**CLPB3 – Chaperone protein ClpB3, mitochondrial, Oryza sativa [Q0E3C8]**

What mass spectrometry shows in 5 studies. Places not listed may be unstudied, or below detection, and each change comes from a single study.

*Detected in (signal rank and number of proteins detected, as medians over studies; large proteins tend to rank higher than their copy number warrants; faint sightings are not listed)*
leaf | rank 1000 of 4500 (4 studies, 590 to 3800)
anther | rank 960 of 1600 (1 study)
leaf (Oryza sativa with Magnaporthe oryzae) | rank 1500 of 2300 (1 study)
seed | rank 2500 of 6000 (1 study)

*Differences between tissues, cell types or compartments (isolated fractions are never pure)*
seed vs leaf [Oryza sativa]: 1.6x higher (n=3)